== Streptomyces coelicolor Oxidoreductase (SCO1088) ==

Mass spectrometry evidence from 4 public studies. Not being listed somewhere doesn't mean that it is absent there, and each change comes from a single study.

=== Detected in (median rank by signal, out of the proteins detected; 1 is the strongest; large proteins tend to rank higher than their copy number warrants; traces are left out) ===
cultured cells | rank 280 of 1900 (4 studies, 150 to 1000)

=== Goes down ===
strain 2H1I vs wild type, in Streptomyces coelicolor colonies grown on SFM agar: 2.5× (n=3)
strain 8H1B vs wild type, in Streptomyces coelicolor colonies grown on SFM agar: 1.8× (n=3)
strain 9H1A vs wild type, in Streptomyces coelicolor colonies grown on SFM agar: 1.9× (n=3)
strain 9H1B vs wild type, in Streptomyces coelicolor colonies grown on SFM agar: 1.5× (n=3)